Pinin/SDK/MemA protein domain-containing protein (CELE_R186.7), Caenorhabditis elegans

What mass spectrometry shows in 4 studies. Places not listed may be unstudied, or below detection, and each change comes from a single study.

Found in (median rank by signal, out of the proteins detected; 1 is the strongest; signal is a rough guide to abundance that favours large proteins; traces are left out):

whole organism — #2000 of 3800 (1 study)
whole body — #3100 of 5100 (3 studies, 1900 to 3200)

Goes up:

day 5 vs day 1 of adulthood, wild type [whole adult C. elegans worms]: 1.6-fold (n=4)